## Schizosaccharomyces pombe Ubiquitin-conjugating enzyme E2 4 (ubc4)

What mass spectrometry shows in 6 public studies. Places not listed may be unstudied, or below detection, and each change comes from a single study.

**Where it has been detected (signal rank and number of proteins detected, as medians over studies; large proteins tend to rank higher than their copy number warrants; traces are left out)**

- cultured cells | no. 730 of 1800 (4 studies, 350 to 940)

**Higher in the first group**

- phosphate starvation for 12 h vs phosphate-replete medium — culture medium of Schizosaccharomyces pombe cells grown in defined synthetic medium for 12 h — 4× (n=3)

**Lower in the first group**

- phosphate-free medium for 24 h vs before starvation — Schizosaccharomyces pombe whole-cell lysates — 1.5×